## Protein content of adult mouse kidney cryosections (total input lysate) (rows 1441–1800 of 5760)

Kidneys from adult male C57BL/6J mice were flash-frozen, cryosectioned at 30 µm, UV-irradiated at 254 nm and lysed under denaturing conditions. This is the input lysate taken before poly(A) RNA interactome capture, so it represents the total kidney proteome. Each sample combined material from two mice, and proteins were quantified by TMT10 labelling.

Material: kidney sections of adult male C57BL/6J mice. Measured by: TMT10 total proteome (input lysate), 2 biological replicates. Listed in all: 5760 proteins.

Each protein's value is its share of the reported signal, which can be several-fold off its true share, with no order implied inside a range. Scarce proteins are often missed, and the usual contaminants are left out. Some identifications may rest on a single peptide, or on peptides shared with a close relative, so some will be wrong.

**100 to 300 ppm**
symbol	description
Acbd3	Acyl-Coenzyme A binding domain containing 3, isoform CRA_b
Ace2	Angiotensin-converting enzyme 2
Acot2	Acyl-coenzyme A thioesterase 2, mitochondrial
Acp6	Lysophosphatidic acid phosphatase type 6
Afg1l	AFG1-like ATPase
Afmid	Kynurenine formamidase
Ahcyl1	S-adenosylhomocysteine hydrolase-like protein 1
Ahsg	Alpha-2-HS-glycoprotein
Akap9	A-kinase anchor protein 9
Alg5	Dolichyl-phosphate beta-glucosyltransferase
Amdhd2	N-acetylglucosamine-6-phosphate deacetylase
Ano10	Anoctamin-10
Ano6	Anoctamin-6
Anxa11	Annexin A11
Anxa13	Annexin A13
Appl2	DCC-interacting protein 13-beta
Arf4	ADP-ribosylation factor 4
Asph	Aspartyl/asparaginyl beta-hydroxylase
Atad1	Outer mitochondrial transmembrane helix translocase
Atl3	Atlastin-3
Atp6v1c2	V-type proton ATPase subunit C 2
Aup1	Lipid droplet-regulating VLDL assembly factor AUP1
Bltp3b	Bridge-like lipid transfer protein family member 3B
C2cd2l	Phospholipid transfer protein C2CD2L
C9	Complement component 9
Cab39	Calcium-binding protein 39
Cacna2d1	Voltage-dependent calcium channel subunit alpha-2/delta-1
Camsap1	Calmodulin-regulated spectrin-associated protein 1
Camsap2	Calmodulin-regulated spectrin-associated protein 2
Cars1	Cysteine--tRNA ligase, cytoplasmic
Cbs	Cystathionine beta-synthase
Ccdc47	PAT complex subunit CCDC47
Ccs	Copper chaperone for superoxide dismutase
Cd9	CD9 antigen
Cdc37	Hsp90 co-chaperone Cdc37
Cdc42bpa	Serine/threonine-protein kinase MRCK alpha
Cdh5	Cadherin-5
Cdk11b	Cyclin-dependent kinase 11B
Cep170	Centrosomal protein of 170 kDa
Cfl2	Cofilin-2
Chpt1	Cholinephosphotransferase 1
Cisd1	CDGSH iron-sulfur domain-containing protein 1
Ckmt1	Creatine kinase U-type, mitochondrial
Clasp1	CLIP-associating protein 1
Cldn19	Claudin-19
Clpb	Caseinolytic peptidase B protein homolog
Cmpk2	UMP-CMP kinase 2, mitochondrial
Cog7	Conserved oligomeric Golgi complex subunit 7
Cope	Coatomer subunit epsilon
Copg2	Coatomer subunit gamma
Cops2	COP9 signalosome complex subunit 2
Cops4	COP9 signalosome complex subunit 4
Coq6	Ubiquinone biosynthesis monooxygenase COQ6, mitochondrial
Coq8a	Atypical kinase COQ8A, mitochondrial
Cox15	Heme A synthase COX15
Csnk2a1	Casein kinase II subunit alpha
Csrp2	Cysteine and glycine-rich protein 2
Ctps1	CTP synthase 1
Ctsb	Cathepsin B
Cul4b	Cullin-4B
Cyfip1	Cytoplasmic FMR1-interacting protein 1
Cyp4a10	Cytochrome P450 4A10
Dad1	Dolichyl-diphosphooligosaccharide--protein glycosyltransferase subunit DAD1
Dcaf8	DDB1- and CUL4-associated factor 8
Dcps	m7GpppX diphosphatase
Ddx17	DEAD (Asp-Glu-Ala-Asp) box polypeptide 17, isoform CRA_a
Ddx23	MCG18410, isoform CRA_a
Dek	Protein DEK
Dennd1a	DENN domain-containing protein 1A
Dennd5b	DENN domain-containing protein 5B
Dhx29	ATP-dependent RNA helicase DHX29
Diaph1	Protein diaphanous homolog 1
Dip2c	Dip2c protein
Dis3	Exosome complex exonuclease RRP44
Dmxl1	DmX-like protein 1
Dnajc3	DnaJ (Hsp40) homolog, subfamily C, member 3
Dock3	Dedicator of cytokinesis protein 3
Drg1	Developmentally-regulated GTP-binding protein 1
Ebna1bp2	Probable rRNA-processing protein EBP2
Echdc1	Ethylmalonyl-CoA decarboxylase
Echdc2	Enoyl-CoA hydratase domain-containing protein 2, mitochondrial
Ecpas	Proteasome adapter and scaffold protein ECM29
Edc4	Enhancer of mRNA-decapping protein 4
Egf	Pro-epidermal growth factor
Eif3e	Eukaryotic translation initiation factor 3 subunit E
Eml2	Echinoderm microtubule-associated protein-like 2
Eml4	Echinoderm microtubule-associated protein-like 4
Enpp3	Ectonucleotide pyrophosphatase/phosphodiesterase family member 3
Enpp6	Ectonucleotide pyrophosphatase/phosphodiesterase family member 6
Entpd1	Ectonucleoside triphosphate diphosphohydrolase 1
Epb41l5	Band 4.1-like protein 5
Epb42	Protein 4.2
Erp44	Endoplasmic reticulum resident protein 44
Esyt2	Extended synaptotagmin-2
Exoc2	Exocyst complex component 2
Exoc4	Exocyst complex component 4
Exoc5	Exocyst complex component 5
Fahd1	Oxaloacetate tautomerase FAHD1, mitochondrial
Fam151a	Protein FAM151A
Farp1	FERM, ARHGEF and pleckstrin domain-containing protein 1
Farp2	FERM, ARHGEF and pleckstrin domain-containing protein 2
Farsa	Phenylalanine--tRNA ligase alpha subunit
Fbl	rRNA 2'-O-methyltransferase fibrillarin
Fdxr	NADPH:adrenodoxin oxidoreductase, mitochondrial
Fkbp4	Peptidyl-prolyl cis-trans isomerase FKBP4
Fth1	Ferritin heavy chain
G6pdx	Glucose-6-phosphate 1-dehydrogenase X
Gaa	Lysosomal alpha-glucosidase
Gak	Cyclin-G-associated kinase
Galk1	Galactokinase
Galm	Galactose mutarotase
Gapvd1	GTPase-activating protein and VPS9 domain-containing protein 1
Gbf1	Golgi-specific brefeldin A-resistance guanine nucleotide exchange factor 1
Gc	Vitamin D-binding protein
Gcat	2-amino-3-ketobutyrate coenzyme A ligase, mitochondrial
Gfm2	Ribosome-releasing factor 2, mitochondrial
Gimap4	GTPase IMAP family member 4
Gls	Glutaminase kidney isoform, mitochondrial
Glyctk	Glycerate kinase
Gnl1	Guanine nucleotide-binding protein-like 1
Gopc	Golgi-associated PDZ and coiled-coil motif-containing protein
Gpaa1	Glycosylphosphatidylinositol anchor attachment 1 protein
Gprc5c	G protein-coupled receptor, family C, group 5, member C
Gstm5	Glutathione S-transferase Mu 5
Gstp1	Glutathione S-transferase P 1
Gtpbp1	GTP-binding protein 1
H3f3a	Histone H3
H6pd	GDH/6PGL endoplasmic bifunctional protein
Hars1	Histidine--tRNA ligase, cytoplasmic
Hbs1l	HBS1-like protein
Hectd1	E3 ubiquitin-protein ligase HECTD1
Herc4	Probable E3 ubiquitin-protein ligase HERC4
Hgsnat	Heparan-alpha-glucosaminide N-acetyltransferase
Hint2	Histidine triad nucleotide binding protein 2
Hip1r	Huntingtin-interacting protein 1-related protein
Hmgb3	High mobility group protein B3
Hnmt	Histamine N-methyltransferase
Hnrnpul1	Heterogeneous nuclear ribonucleoprotein U-like protein 1
Hprt1	Hypoxanthine-guanine phosphoribosyltransferase
Hsd11b1	11-beta-hydroxysteroid dehydrogenase 1
Hsd17b8	Estradiol 17-beta-dehydrogenase 8
Htra2	Serine protease HTRA2, mitochondrial
Iah1	Isoamyl acetate-hydrolyzing esterase 1 homolog
Ilf3	Interleukin enhancer-binding factor 3
Impa1	Inositol (Myo)-1(Or 4)-monophosphatase 1
Impdh2	Inosine-5'-monophosphate dehydrogenase 2
Inpp5a	Inositol polyphosphate-5-phosphatase A
Inpp5b	Type II inositol 1,4,5-trisphosphate 5-phosphatase
Ipo4	Importin-4
Ipo5	Importin-5
Ipo7	Importin-7
Iqsec1	IQ motif and SEC7 domain-containing protein 1
Iscu	Iron-sulfur cluster assembly enzyme ISCU, mitochondrial
Itpr2	Inositol 1,4,5-trisphosphate-gated calcium channel ITPR2
Itsn1	Intersectin-1
Kdelr1	ER lumen protein-retaining receptor 1
Khdrbs1	KH domain-containing, RNA-binding, signal transduction-associated protein 1
Kras	GTPase KRas
Ktn1	Kinectin
L1cam	Neural cell adhesion molecule L1
L3hypdh	Trans-L-3-hydroxyproline dehydratase
Lad1	Ladinin-1
Lamp1	Lysosome-associated membrane glycoprotein 1
Larp1	La-related protein 1
Lars2	Probable leucine--tRNA ligase, mitochondrial
Letmd1	LETM1 domain-containing protein 1
Lgals1	Galectin-1
Lifr	Leukemia inhibitory factor receptor
Lrrc16a	F-actin-uncapping protein LRRC16A
Lyn	Tyrosine-protein kinase Lyn
Macroh2a2	Core histone macro-H2A.2
Maip1	m-AAA protease-interacting protein 1, mitochondrial
Manba	Beta-mannosidase
Maob	Amine oxidase [flavin-containing] B
Mecr	Enoyl-[acyl-carrier-protein] reductase, mitochondrial
Met	Hepatocyte growth factor receptor
Metap2	Methionine aminopeptidase 2
Mfsd4b5	Protein Mfsd4b5
Miox	Inositol oxygenase
Mon2	Mon2 protein
Mpst	3-mercaptopyruvate sulfurtransferase
Mrpl37	Large ribosomal subunit protein mL37
Mrpl45	Large ribosomal subunit protein mL45
Mrps31	Small ribosomal subunit protein mS31
Mtch1	Mitochondrial carrier homolog 1
Mtif2	Translation initiation factor IF-2, mitochondrial
Mtmr2	Mtmr2 protein
Mtrex	Exosome RNA helicase MTR4
Mvd	Diphosphomevalonate decarboxylase
Myo9b	Unconventional myosin-IXb
Myof	Myoferlin
Naca	Nascent polypeptide-associated complex subunit alpha, muscle-specific form
Nagk	N-acetyl-D-glucosamine kinase
Naxd	ATP-dependent (S)-NAD(P)H-hydrate dehydratase
Ndufa6	NADH dehydrogenase [ubiquinone] 1 alpha subcomplex subunit 6
Ndufa7	NADH dehydrogenase [ubiquinone] 1 alpha subcomplex subunit 7
Ndufb4	NADH dehydrogenase [ubiquinone] 1 beta subcomplex subunit 4
Nemf	Ribosome quality control complex subunit NEMF
Ngly1	Peptide-N(4)-(N-acetyl-beta-glucosaminyl)asparagine amidase
Nhlrc2	NHL repeat containing 2
Nipsnap1	Protein NipSnap homolog 1
Nlrx1	NLR family member X1
Nucks1	Nuclear ubiquitous casein and cyclin-dependent kinase substrate 1
Nudt12	NAD-capped RNA hydrolase NUDT12
Nup160	Nuclear pore complex protein Nup160
Nup205	Protein Nup205
Oxsr1	Serine/threonine-protein kinase OSR1
Paf1	RNA polymerase II-associated factor 1 homolog
Parl	Presenilin-associated rhomboid-like protein, mitochondrial
Parva	Alpha-parvin
Pcbd1	Pterin-4-alpha-carbinolamine dehydratase
Pcyt1a	Choline-phosphate cytidylyltransferase A
Pdxdc1	MCG129810, isoform CRA_c
Pelo	Protein pelota homolog
Pex6	Peroxisomal ATPase PEX6
Pgam1	Phosphoglycerate mutase
Pgam2	Phosphoglycerate mutase 2
Pgk2	Phosphoglycerate kinase 2
Phka1	Phosphorylase b kinase regulatory subunit alpha, skeletal muscle isoform
Phldb2	Pleckstrin homology-like domain family B member 2
Pitpna	Phosphatidylinositol transfer protein alpha isoform
Pkd2	Polycystin-2
Plcl2	Inactive phospholipase C-like protein 2
Plvap	Plasmalemma vesicle associated protein
Pml	Protein PML
Pnn	Pinin
Pnpla8	Calcium-independent phospholipase A2-gamma
Ppa1	Inorganic pyrophosphatase
Ppm1a	Protein phosphatase 1A
Ppm1g	Protein phosphatase 1G
Ppp1r7	Protein phosphatase 1 regulatory subunit 7
Ppp2r5a	Serine/threonine-protein phosphatase 2A 56 kDa regulatory subunit alpha isoform
Ppp2r5d	Protein Ppp2r5d
Prcp	Lysosomal Pro-X carboxypeptidase
Prdx4	Peroxiredoxin-4
Prkacb	cAMP-dependent protein kinase catalytic subunit beta
Prkca	Protein kinase C
Prkcd	Protein kinase C delta type
Prodh2	Hydroxyproline dehydrogenase
Prom1	Prominin-1
Prpf19	Pre-mRNA-processing factor 19
Prpf38a	Pre-mRNA-splicing factor 38A
Prps2	Ribose-phosphate pyrophosphokinase 2
Prpsap2	Phosphoribosyl pyrophosphate synthase-associated protein 2
Psat1	Phosphoserine aminotransferase
Psma1	Proteasome subunit alpha type
Psmb2	Proteasome subunit beta type-2
Psmb5	Proteasome subunit beta type-5
Psmb6	Proteasome subunit beta type-6
Psmd6	26S proteasome non-ATPase regulatory subunit 6
Ptk2	Focal adhesion kinase 1
Ptk2b	Protein-tyrosine kinase 2-beta
Ptpn11	Tyrosine-protein phosphatase non-receptor type 11
Rab11fip5	Rab11 family-interacting protein 5
Rab3gap1	Rab3 GTPase-activating protein catalytic subunit
Rab3gap2	Rab3 GTPase-activating protein non-catalytic subunit
Rab6a	Ras-related protein Rab-6A
Rab8b	Ras-related protein Rab-8B
Rabgap1l	Rab GTPase-activating protein 1-like
Rabggta	Geranylgeranyl transferase type-2 subunit alpha
Rabl6	Rab-like protein 6
Rala	Ras-related protein Ral-A
Ralgapa1	Ral GTPase-activating protein subunit alpha-1
Ralgapb	Ral GTPase-activating protein subunit beta
Rap1gap	Rap1 GTPase-activating protein 1
Rbm14	RNA-binding protein 14
Rer1	Protein RER1
Rhoc	Rho-related GTP-binding protein RhoC
Rmdn3	Regulator of microtubule dynamics protein 3
Rpl27	Large ribosomal subunit protein eL27
Rps12	Small ribosomal subunit protein eS12
Rps19	Small ribosomal subunit protein eS19
Rps5	Small ribosomal subunit protein uS7
Rpsa	Small ribosomal subunit protein uS2
Rras	Ras-related protein R-Ras
Ryr2	Ryanodine receptor 2
Safb2	Scaffold attachment factor B2
Sart1	U4/U6.U5 tri-snRNP-associated protein 1
Scamp1	Secretory carrier membrane protein 1
Scamp3	Secretory carrier-associated membrane protein 3
Scamp4	Secretory carrier membrane protein 4, isoform CRA_e
Scrn3	Secernin-3
Scyl2	SCY1-like protein 2
Sdc2	Syndecan-2
Sec23b	Protein transport protein Sec23B
Sec24c	Protein Sec24c
Sec61a1	Protein transport protein Sec61 subunit alpha isoform 1
Seh1l	Nucleoporin SEH1
Selenbp1	Methanethiol oxidase
Sepsecs	O-phosphoseryl-tRNA(Sec) selenium transferase
Serpinb6a	Serpin B6
Serpinh1	Serpin H1
Set	Protein SET
Setd3	Actin-histidine N-methyltransferase
Sfxn5	Sideroflexin-5
Shank2	SH3 and multiple ankyrin repeat domains protein 2
Slc12a7	Solute carrier family 12 member 7
Slc17a3	Protein Slc17a3
Slc22a5	MCG13781, isoform CRA_b
Slc26a1	Sulfate anion transporter 1
Slc2a2	Solute carrier family 2, facilitated glucose transporter member 2
Slc39a7	Solute carrier family 39
Slc44a2	Choline transporter-like protein 2
Slc47a1	Multidrug and toxin extrusion protein 1
Slc5a2	Sodium/glucose cotransporter 2
Slc9a3	Sodium/hydrogen exchanger 3
Smarca5	SWI/SNF-related matrix-associated actin-dependent regulator of chromatin subfamily A member 5
Smarce1	SWI/SNF-related matrix-associated actin-dependent regulator of chromatin subfamily E member 1
Smtn	Smoothelin
Smu1	WD40 repeat-containing protein SMU1
Snx1	Sorting nexin 1
Snx7	Sorting nexin-7
Sptlc2	Serine palmitoyltransferase 2
Sri	Sorcin
Srp68	Signal recognition particle subunit SRP68
Srsf11	Protein Srsf11
Srsf6	Serine/arginine-rich splicing factor 6
Stat1	Signal transducer and activator of transcription
Stat3	Signal transducer and activator of transcription 3
Stat5b	Signal transducer and activator of transcription 5B
Stim1	Stromal interaction molecule 1
Stx3	Syntaxin-3
Stx4	Syntaxin-4
Supt6h	Transcription elongation factor SPT6
Syne2	Nesprin-2
Syngap1	Ras/Rap GTPase-activating protein SynGAP
Tardbp	TAR DNA-binding protein 43
Tars2	Threonine--tRNA ligase, mitochondrial
Tbc1d1	TBC1 domain family member 1
Tbc1d8b	TBC1 domain family member 8B
Thoc2	THO complex subunit 2
Thop1	Thimet oligopeptidase
Tjp3	Tight junction protein 3
Tm9sf4	Transmembrane 9 superfamily member 4
Tmed4	Transmembrane emp24 domain-containing protein 4
Tmem65	Transmembrane protein 65
Tmlhe	Trimethyllysine dioxygenase, mitochondrial
Tmx3	Protein disulfide-isomerase TMX3
Tnpo1	Transportin-1
Tnpo3	Transportin-3
Tns2	Tensin-2
Tor1aip1	Torsin-1A-interacting protein 1
Tpd52l2	Tumor protein D54
Tra2b	Transformer-2 protein homolog beta
Tspan14	Tetraspanin-14
Uba2	SUMO-activating enzyme subunit 2
Uba6	Ubiquitin-like modifier-activating enzyme 6
Ube2v1	Ubiquitin-conjugating enzyme E2 variant 1
Usp15	Ubiquitin carboxyl-terminal hydrolase 15
Vat1	Synaptic vesicle membrane protein VAT-1 homolog
Vps13d	Protein Vps13d
Vps45	Vacuolar protein sorting-associated protein 45
Vtn	Vitronectin
Wdr44	WD repeat-containing protein 44
Wdr7	WD repeat-containing protein 7
Wls	Protein wntless homolog
Ythdc1	YTH domain-containing protein 1
Ywhaq	14-3-3 protein theta
Zdhhc5	Palmitoyltransferase ZDHHC5
Zmpste24	CAAX prenyl protease 1 homolog